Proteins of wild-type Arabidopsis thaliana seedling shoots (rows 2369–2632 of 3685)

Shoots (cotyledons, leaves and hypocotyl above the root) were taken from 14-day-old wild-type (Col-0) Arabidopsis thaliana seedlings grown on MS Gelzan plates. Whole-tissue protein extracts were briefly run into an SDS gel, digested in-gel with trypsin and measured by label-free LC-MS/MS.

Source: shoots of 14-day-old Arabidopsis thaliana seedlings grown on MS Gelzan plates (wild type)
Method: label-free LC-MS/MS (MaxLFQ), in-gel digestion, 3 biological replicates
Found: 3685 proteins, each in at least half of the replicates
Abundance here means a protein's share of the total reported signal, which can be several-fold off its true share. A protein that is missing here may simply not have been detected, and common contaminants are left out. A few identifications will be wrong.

2369. TH2 – Bifunctional TH2 protein, mitochondrial — 27 ppm
2370. FTSHI4 – Probable inactive ATP-dependent zinc metalloprotease FTSHI 4, chloroplastic — 27 ppm
2371. At4g39680 – SAP domain-containing protein — 27 ppm
2372. At5g66470 – GTPase ERA-like, chloroplastic — 27 ppm
2373. ALY3 – THO complex subunit 4C — 27 ppm
2374. PLDDELTA – Phospholipase D delta — 27 ppm
2375. BAM1 – Beta-amylase 1, chloroplastic — 27 ppm
2376. CBSCBSPB3 – CBS domain-containing protein CBSCBSPB3 — 27 ppm
2377. At2g43180 – Phosphoenolpyruvate carboxylase family protein — 27 ppm
2378. PDE327 – PIGMENT DEFECTIVE 327 — 27 ppm
2379. CHY1 – 3-hydroxyisobutyryl-CoA hydrolase 1 — 27 ppm
2380. At4g24090 – Uncharacterized protein AT4g24090 — 27 ppm
2381. At2g27730 – Uncharacterized protein At2g27730, mitochondrial — 27 ppm
2382. At5g64030 – Probable methyltransferase PMT26 — 27 ppm
2383. HXK2 – Hexokinase-2 — 27 ppm
2384. CATHB2 – Cathepsin B-like protease 2 — 27 ppm
2385. CRTISO – Prolycopene isomerase, chloroplastic — 27 ppm
2386. At3g01790 – At1g01640 — 27 ppm
2387. GRXS17 – Monothiol glutaredoxin-S17 — 27 ppm
2388. At5g58110 – AT5g58110/k21l19_90 — 27 ppm
2389. HIR3 – Hypersensitive-induced response protein 3 — 27 ppm
2390. U2AF65A – Splicing factor U2af large subunit A — 27 ppm
2391. SQS1 – Squalene synthase 1 — 27 ppm
2392. FAX2 – Protein FATTY ACID EXPORT 2, chloroplastic — 27 ppm, found in 2 of 3
2393. At3g01590 – glucose-6-phosphate 1-epimerase — 27 ppm
2394. NUP50A – Nuclear pore complex protein NUP50A — 27 ppm
2395. At5g44500 – Small nuclear ribonucleoprotein-associated protein — 27 ppm
2396. HDT1 – Histone deacetylase HDT1 — 27 ppm
2397. NADK2 – NAD kinase 2, chloroplastic — 27 ppm
2398. AHA11 – ATPase 11, plasma membrane-type — 27 ppm
2399. ABC1K1 – Protein ACTIVITY OF BC1 COMPLEX KINASE 1, chloroplastic — 27 ppm
2400. RH14 – DEAD-box ATP-dependent RNA helicase 14 — 27 ppm
2401. SQD2 – Sulfoquinovosyl transferase SQD2 — 27 ppm
2402. LCAT1 – Lecithin-cholesterol acyltransferase-like 1 — 27 ppm
2403. At2g34970 – Translation initiation factor eIF2B subunit epsilon — 27 ppm
2404. At3g28270 – UPF0496 protein At3g28270 — 27 ppm
2405. UGT71C4 – Flavonol 3-O-glucosyltransferase UGT71C4 — 27 ppm
2406. HAG3 – Elongator complex protein 3 — 27 ppm
2407. AKR4C10 – Aldo-keto reductase family 4 member C10 — 27 ppm, found in 2 of 3
2408. At4g33500 – Probable protein phosphatase 2C 62 — 27 ppm
2409. MRSA2 – Peptide methionine sulfoxide reductase A2 — 27 ppm
2410. GAUT1 – Polygalacturonate 4-alpha-galacturonosyltransferase — 27 ppm
2411. At5g19860 – Uncharacterized protein — 27 ppm
2412. At5g53620 – DUF7725 domain-containing protein — 27 ppm
2413. DEK4 – DEK domain-containing chromatin-associated protein 4 — 27 ppm
2414. At3g07470 – DUF538 family protein — 26 ppm
2415. PTAC13 – plastid transcriptionally active 13 — 26 ppm
2416. EIF2A – Eukaryotic translation initiation factor 2 subunit alpha — 26 ppm
2417. TMN1 – Transmembrane 9 superfamily member 1 — 26 ppm
2418. PDE338 – Protein PIGMENT DEFECTIVE 338, chloroplastic — 26 ppm
2419. LOX4 – Lipoxygenase 4, chloroplastic — 26 ppm, found in 2 of 3
2420. COG6 – Conserved oligomeric Golgi complex subunit 6 — 26 ppm
2421. EIF(ISO)4G2 – Eukaryotic translation initiation factor isoform 4G-2 — 26 ppm
2422. At2g13440 – Glucose-inhibited division family A protein — 26 ppm
2423. NDB1 – External alternative NAD(P)H-ubiquinone oxidoreductase B1, mitochondrial — 26 ppm
2424. DIN4 – 2-oxoisovalerate dehydrogenase subunit beta 2, mitochondrial — 26 ppm, found in 2 of 3
2425. RPP1A – Large ribosomal subunit protein P1w — 26 ppm
2426. NRPB2 – DNA-directed RNA polymerase II subunit 2 — 26 ppm
2427. NUDT14 – Nudix hydrolase 14, chloroplastic — 26 ppm
2428. DHAR2 – Glutathione S-transferase DHAR2 — 26 ppm
2429. CEQORH – Chloroplast envelope quinone oxidoreductase homolog — 26 ppm
2430. SKS6 – SKU5-similar 6, SKU5 SIMILAR 6 — 26 ppm
2431. GPAT4 – Glycerol-3-phosphate 2-O-acyltransferase 4 — 26 ppm
2432. AAE13 – Malonate--CoA ligase — 26 ppm
2433. GSTU13 – Glutathione S-transferase U13 — 26 ppm, found in 2 of 3
2434. ECHIA – Probable enoyl-CoA hydratase 1, peroxisomal — 26 ppm
2435. RIBA3 – Monofunctional riboflavin biosynthesis protein RIBA 3, chloroplastic — 26 ppm
2436. MTERF4 – Transcription termination factor MTERF4, chloroplastic — 26 ppm
2437. At5g04830 – (thale cress) hypothetical protein — 26 ppm
2438. VTC4 – Inositol-phosphate phosphatase — 26 ppm
2439. VSP3 – Vegetative Storage Protein 3 — 26 ppm
2440. At5g38830 – Cysteine--tRNA ligase 2, cytoplasmic — 26 ppm
2441. At1g66130 – NAD(P)-binding Rossmann-fold superfamily protein — 26 ppm
2442. rpl33 – Large ribosomal subunit protein bL33c — 26 ppm
2443. APS3 – ATP-sulfurylase 3, chloroplastic — 26 ppm
2444. TIC22L – Protein TIC 22-like, chloroplastic — 26 ppm, found in 2 of 3
2445. At1g05350 – Ubiquitin-like modifier-activating enzyme 5 — 26 ppm
2446. At1g64500 – F1N19.7 — 26 ppm
2447. At3g62240 – Putative zinc-finger protein — 26 ppm
2448. At5g15910 – NAD(P)-binding Rossmann-fold superfamily protein — 26 ppm
2449. STT3A – Dolichyl-diphosphooligosaccharide--protein glycosyltransferase subunit STT3A — 26 ppm
2450. PREP2 – Presequence protease 2, chloroplastic/mitochondrial — 26 ppm
2451. GAMMA-ADR – AP-1 complex subunit gamma-1 — 26 ppm
2452. MCCB – Methylcrotonoyl-CoA carboxylase beta chain, mitochondrial — 26 ppm
2453. STIC2 – Nucleoid-associated protein At2g24020, chloroplastic — 26 ppm
2454. CHR11 – ISWI chromatin-remodeling complex ATPase CHR11 — 26 ppm
2455. At4g20840 – Berberine bridge enzyme-like 21 — 26 ppm
2456. MOR1 – Protein MOR1 — 26 ppm
2457. SBT1.2 – Subtilisin-like protease SBT1.2 — 26 ppm
2458. MDAR4 – Monodehydroascorbate reductase 4, peroxisomal — 26 ppm
2459. At4g18030 – Probable methyltransferase PMT14 — 26 ppm
2460. ZRF1a – ZUOTIN-RELATED FACTOR 1a, gonidialess A/Zuotin related factor A1 — 26 ppm
2461. MAPDA – N6-mAMP deaminase — 26 ppm
2462. ycf2-A – Protein Ycf2 — 26 ppm
2463. NAPRT2 – Nicotinate phosphoribosyltransferase 2 — 26 ppm
2464. PUMY – Pseudouridine-5'-phosphate glycosidase — 26 ppm
2465. DEGP7 – Protease Do-like 7 — 26 ppm
2466. HOZ – Non-canonical heme oxygenase HOZ, chloroplastic — 25 ppm
2467. TOC34 – Translocase of chloroplast 34, chloroplastic — 25 ppm
2468. SAL1 – 3'(2'),5'-bisphosphate nucleotidase 1 — 25 ppm
2469. At4g36750 – Probable NAD(P)H dehydrogenase (quinone) FQR1-like 2 — 25 ppm
2470. BETAA-AD – Beta-adaptin-like protein A — 25 ppm
2471. At2g23390 – Uncharacterized protein — 25 ppm
2472. PME68 – Probable pectinesterase 68 — 25 ppm, found in 2 of 3
2473. HON5 – high mobility group A5 — 25 ppm
2474. IMDH2 – 3-isopropylmalate dehydrogenase 2, chloroplastic — 25 ppm
2475. RH51 – DEAD-box ATP-dependent RNA helicase 51 — 25 ppm
2476. XTH32 – Probable xyloglucan endotransglucosylase/hydrolase protein 32 — 25 ppm
2477. EGY1 – Probable zinc metalloprotease EGY1, chloroplastic — 25 ppm
2478. At1g24610 – (thale cress) hypothetical protein — 25 ppm
2479. At3g53970 – Probable proteasome inhibitor — 25 ppm
2480. RBP45C – Polyadenylate-binding protein RBP45C — 25 ppm
2481. HS1 – Hygromycin-Sensitive 1 — 25 ppm, found in 2 of 3
2482. TRM11 – tRNA modification 11 — 25 ppm, found in 2 of 3
2483. SCPL24 – Serine carboxypeptidase 24 — 25 ppm, found in 2 of 3
2484. BIO2 – Biotin synthase, mitochondrial — 25 ppm
2485. At5g57700 – Sialidase domain-containing protein — 25 ppm
2486. MLP28 – MLP-like protein 28 — 25 ppm
2487. ENO3 – Cytosolic enolase 3 — 25 ppm
2488. At1g14650 – Probable splicing factor 3A subunit 1 — 25 ppm
2489. MAP2B – Methionine aminopeptidase 2B — 25 ppm
2490. PER71 – Peroxidase 71 — 25 ppm, found in 2 of 3
2491. CRK10 – Cysteine-rich receptor-like protein kinase 10 — 25 ppm
2492. CYP706A5 – cytochrome P450, family 706, subfamily A, polypeptide 5 — 25 ppm
2493. LRS1 – LATERAL ROOT STIMULATOR 1 — 25 ppm
2494. HDC1 – Histone Deacetylation Complex 1, RXT3-like — 25 ppm
2495. IDH6 – Isocitrate dehydrogenase [NAD] catalytic subunit 6, mitochondrial — 25 ppm
2496. 4CLL7 – 4-coumarate--CoA ligase-like 7 — 25 ppm
2497. GLCNAC1PUT1 – UDP-N-acetylglucosamine diphosphorylase 1 — 25 ppm
2498. PICC – PAMP-INDUCED COILED COIL — 25 ppm
2499. VPS29 – Vacuolar protein sorting-associated protein 29 — 25 ppm
2500. NUP93A – Nuclear pore complex protein NUP93A — 25 ppm
2501. KCS19 – 3-ketoacyl-CoA synthase 19 — 25 ppm
2502. At1g23440 – (thale cress) hypothetical protein — 25 ppm
2503. GNA1 – Glucosamine 6-phosphate N-acetyltransferase — 25 ppm, found in 2 of 3
2504. S-ACP-DES5 – Stearoyl-[acyl-carrier-protein] 9-desaturase 5, chloroplastic — 25 ppm
2505. AGAL1 – Alpha-galactosidase 1 — 25 ppm
2506. At5g64270 – Nuclear protein-like — 25 ppm
2507. At5g07340 – Calnexin homolog 2 — 25 ppm
2508. At1g23180 – ARM repeat superfamily protein — 25 ppm
2509. At5g58770 – Dehydrodolichyl diphosphate synthase 2 — 25 ppm
2510. SEC10a – Exocyst complex component SEC10a — 24 ppm
2511. atpH – ATP synthase subunit c, chloroplastic — 24 ppm
2512. At3g20680 – (thale cress) hypothetical protein — 24 ppm
2513. CCT6B – T-complex protein 1 subunit zeta 2 — 24 ppm
2514. LOG8 – Cytokinin riboside 5'-monophosphate phosphoribohydrolase LOG8 — 24 ppm, found in 2 of 3
2515. HISN6B – HISTIDINE BIOSYNTHESIS 6B — 24 ppm
2516. VPS26A – Vacuolar protein sorting-associated protein 26A — 24 ppm
2517. At5g19440 – NAD-dependent epimerase/dehydratase domain-containing protein — 24 ppm
2518. ACCT1 – Acetyl-CoA acetyltransferase 1 — 24 ppm
2519. XPO1 – Protein EXPORTIN 1A — 24 ppm
2520. At1g65270 – ER membrane protein complex subunit 10 — 24 ppm
2521. HTH – Protein HOTHEAD — 24 ppm
2522. PUB13 – U-box domain-containing protein 13 — 24 ppm
2523. RAF11 — 24 ppm
2524. CYP83B1 – Cytochrome P450 83B1 — 24 ppm
2525. SCPL26 – Serine carboxypeptidase-like 26 — 24 ppm
2526. AAO – L-ascorbate oxidase — 24 ppm
2527. RANBP1B – Ran-binding protein 1 homolog b — 24 ppm
2528. ISD11 — 24 ppm
2529. DCP5 – Protein decapping 5 — 24 ppm, found in 2 of 3
2530. UBA2C – UBP1-associated protein 2C — 24 ppm
2531. TIF3K1 – Eukaryotic translation initiation factor 3 subunit K — 24 ppm
2532. At1g14710 – (thale cress) hypothetical protein — 24 ppm
2533. CIPK26 – CBL-interacting serine/threonine-protein kinase 26 — 24 ppm
2534. CC1 – CC1- LIKE SPLICING FACTOR — 24 ppm
2535. At5g61970 – Signal recognition particle subunit SRP68 — 24 ppm
2536. ABCC2 – ABC transporter D family member 2, chloroplastic — 24 ppm
2537. TRAPPC3 — 24 ppm
2538. EIF4G – Eukaryotic translation initiation factor 4G — 24 ppm
2539. At3g25545 – AT3g25550/MWL2_17 — 24 ppm
2540. UGT79B2 – UDP-glycosyltransferase 79B2 — 24 ppm, found in 2 of 3
2541. At3g07320 – glucan endo-1,3-beta-D-glucosidase — 24 ppm
2542. SGT1B – Protein SGT1 homolog B — 24 ppm
2543. At5g57120 – Srp40 C-terminal domain-containing protein — 24 ppm
2544. TRX2 – Thioredoxin H2 — 24 ppm
2545. PMK – Phosphomevalonate kinase, peroxisomal — 24 ppm
2546. At1g67350 – At1g67350 — 23 ppm
2547. REC3 – Protein REDUCED CHLOROPLAST COVERAGE 3 — 23 ppm
2548. HRD3A – ERAD-associated E3 ubiquitin-protein ligase component HRD3A — 23 ppm
2549. AK1 – Aspartokinase 1, chloroplastic — 23 ppm
2550. At1g08370 – mRNA-decapping enzyme-like protein — 23 ppm
2551. SYP71 – Syntaxin-71 — 23 ppm
2552. VAC14 – Protein VAC14 homolog — 23 ppm
2553. At2g20050/At2g20040 – Protein phosphatase 2C and cyclic nucleotide-binding/kinase domain-containing protein — 23 ppm
2554. MSR1 – Protein MANNAN SYNTHESIS-RELATED 1 — 23 ppm, found in 2 of 3
2555. PMAT1 – Phenolic glucoside malonyltransferase 1 — 23 ppm
2556. ASK3 – Shaggy-related protein kinase gamma — 23 ppm
2557. At1g26761 – Arabinanase/levansucrase/invertase — 23 ppm
2558. APL2 – Glucose-1-phosphate adenylyltransferase large subunit 2, chloroplastic — 23 ppm
2559. IPK2a – Inositol polyphosphate multikinase alpha — 23 ppm
2560. ABCB25 – ABC transporter B family member 25, mitochondrial — 23 ppm
2561. UGT89A2 – UDP-glycosyltransferase 89A2 — 23 ppm
2562. FIP1 – GEM-like protein 1 — 23 ppm
2563. DJ1D – Protein DJ-1 homolog D — 23 ppm
2564. LON1 – Lon protease homolog 1, mitochondrial — 23 ppm
2565. ABCC1 – ABC transporter C family member 1 — 23 ppm
2566. PAP10 – Probable plastid-lipid-associated protein 10, chloroplastic — 23 ppm
2567. RABA2A – Ras-related protein RABA2a — 23 ppm
2568. SCAMP4 – Secretory carrier-associated membrane protein 4 — 23 ppm
2569. At3g50520 – Phosphoglycerate mutase-like protein 4 — 23 ppm
2570. COQ9 — 23 ppm
2571. OEP21A – Outer envelope pore protein 21A, chloroplastic — 23 ppm
2572. UGT73B1 – UDP-glycosyltransferase 73B1 — 23 ppm
2573. RBP47A – Polyadenylate-binding protein RBP47A — 23 ppm
2574. At3g62010 – Metal ion-binding protein — 23 ppm
2575. At5g46580 – Pentatricopeptide repeat-containing protein At5g46580, chloroplastic — 23 ppm
2576. CSN2 – COP9 signalosome complex subunit 2 — 23 ppm
2577. CTPA1 – Carboxyl-terminal-processing peptidase 1, chloroplastic — 23 ppm
2578. NEF1 – NO EXINE FORMATION 1 — 23 ppm, found in 2 of 3
2579. TRZ4 – tRNAse Z TRZ4, mitochondrial — 23 ppm
2580. At1g52730 – Serine-threonine kinase receptor-associated protein — 23 ppm
2581. At1g50920 – Nucleolar GTP-binding protein 1 — 23 ppm
2582. MAP65-1 – 65-kDa microtubule-associated protein 1 — 23 ppm
2583. PAL2 – Phenylalanine ammonia-lyase 2 — 23 ppm
2584. RPL35AC – Large ribosomal subunit protein eL33y — 23 ppm
2585. PGF10 – Polygalacturonase Clade F 10 — 23 ppm, found in 2 of 3
2586. NOA1 – NO-associated protein 1, chloroplastic/mitochondrial — 23 ppm
2587. LOX1 – Linoleate 9S-lipoxygenase 1 — 23 ppm
2588. At1g49750 – At1g49750 — 23 ppm
2589. UGT75D1 – UDP-glycosyltransferase 75D1 — 23 ppm
2590. TPS5 – Alpha,alpha-trehalose-phosphate synthase [UDP-forming] 5 — 23 ppm
2591. At1g30470 – SIT4 phosphatase-associated family protein — 23 ppm
2592. VPS39 – Vacuolar sorting protein 39 — 23 ppm
2593. At1g05150 – Uncharacterized TPR repeat-containing protein At1g05150 — 23 ppm
2594. ACP4 – Acyl carrier protein 4, chloroplastic — 23 ppm, found in 2 of 3
2595. ACH2 – Acyl-CoA hydrolase 2 — 22 ppm
2596. WDR12 – Ribosome biogenesis protein WDR12 homolog — 22 ppm
2597. SDH2-1 – Succinate dehydrogenase [ubiquinone] iron-sulfur subunit 1, mitochondrial — 22 ppm
2598. SEC5A – Exocyst complex component SEC5A — 22 ppm
2599. At5g16810 – Protein kinase domain-containing protein — 22 ppm
2600. At3g26380 – Alpha-galactosidase — 22 ppm
2601. RAD52-2 – DNA repair RAD52-like protein 2, chloroplastic — 22 ppm
2602. PERK1 – Proline-rich receptor-like protein kinase PERK1 — 22 ppm
2603. NUP107 – Nuclear pore complex protein NUP107 — 22 ppm
2604. CKL2 – Casein kinase 1-like protein 2 — 22 ppm
2605. CSN5A – COP9 signalosome complex subunit 5a — 22 ppm
2606. ATEXO70H7 – exocyst subunit exo70 family protein H7 — 22 ppm
2607. GUN4 – Tetrapyrrole-binding protein, chloroplastic — 22 ppm
2608. SCL5 – Scarecrow-like protein 5 — 22 ppm
2609. KTI5 – Kunitz trypsin inhibitor 5 — 22 ppm
2610. BETAC-AD – Beta-adaptin-like protein C — 22 ppm, found in 2 of 3
2611. At1g04680 – Probable pectate lyase 1 — 22 ppm
2612. QUA2 – Probable pectin methyltransferase QUA2 — 22 ppm
2613. HDA15 – Histone deacetylase 15 — 22 ppm
2614. CPRD49 – GDSL esterase/lipase CPRD49 — 22 ppm
2615. ORLIKE – Protein ORANGE-LIKE, chloroplastic — 22 ppm
2616. At4g34730 – Probable ribosome-binding factor A, chloroplastic — 22 ppm, found in 2 of 3
2617. UEV1B – Ubiquitin-conjugating enzyme E2 variant 1B — 22 ppm
2618. CYP89A2 – Cytochrome P450 89A2 — 22 ppm
2619. APK1 – Adenylyl-sulfate kinase 1, chloroplastic — 22 ppm
2620. PDIL1-6 – Protein disulfide isomerase-like 1-6 — 22 ppm
2621. AKR2A – Ankyrin repeat domain-containing protein 2A — 22 ppm
2622. At1g09490 – NAD-dependent epimerase/dehydratase domain-containing protein — 22 ppm
2623. EMB1865 – embryo defective 1865 — 22 ppm
2624. HINT1 – Adenylylsulfatase HINT1 — 22 ppm
2625. RFNR1 – Ferredoxin--NADP reductase, root isozyme 1, chloroplastic — 22 ppm
2626. SHM2 – Serine hydroxymethyltransferase 2, mitochondrial — 22 ppm
2627. At3g03980 – NADPH-dependent aldehyde reductase-like protein, chloroplastic — 22 ppm
2628. PANK2 – Pantothenate kinase 2 — 22 ppm
2629. LPAT2 – 1-acyl-sn-glycerol-3-phosphate acyltransferase 2 — 22 ppm
2630. UGT71B7 – UDP-glycosyltransferase 71B7 — 22 ppm
2631. PRFB1 – Peptide chain release factor PrfB1, chloroplastic — 22 ppm
2632. At1g52600 – Signal peptidase complex catalytic subunit SEC11 — 22 ppm